## Mus musculus Immunoglobulin heavy variable V9-3 (Ighv9-3)

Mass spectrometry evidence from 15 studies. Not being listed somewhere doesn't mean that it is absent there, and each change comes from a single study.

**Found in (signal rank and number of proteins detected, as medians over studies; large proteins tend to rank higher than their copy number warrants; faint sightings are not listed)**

* bloodstream-form parasites (Trypanosoma brucei brucei with Mus musculus)  #340 of 5300 (1 study)
* efferent mesenteric lymph  #120 of 350 (1 study)
* afferent mesenteric lymph  #130 of 330 (1 study)
* blood serum  #210 of 660 (2 studies, 170 to 250)
* blood plasma  #180 of 440 (5 studies, 170 to 540)
* cerebrospinal fluid  #1000 of 1900 (1 study)
* synovial fluid  #1300 of 2000 (1 study)
* heart  #3100 of 5500 (1 study)
* skeletal muscle  #3100 of 4600 (1 study)
* thoracic aorta  #4200 of 7900 (1 study)
* lung  #4800 of 7900 (1 study)

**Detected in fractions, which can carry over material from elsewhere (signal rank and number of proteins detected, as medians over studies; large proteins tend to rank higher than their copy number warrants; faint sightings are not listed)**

* blood serum, depleted of abundant proteins  #170 of 570 (1 study)

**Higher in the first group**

* 12 days after Trypanosoma brucei brucei infection vs before infection, in control Black mice — blood plasma of C57BL/6 (Black) mice — 16x (n=3)
* 4 weeks vs 1 week of age — spleen of C57BL/6J mice — quantified only in 4 weeks (n=10)
* 8 weeks vs 4 weeks of age — spleen of C57BL/6J mice — 1.7x (n=10)

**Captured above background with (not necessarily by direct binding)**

* anti-TPR IP vs control rabbit serum IP — immunoprecipitates from wild-type E16.5 foetal testes of mice — 3.4x (n=3)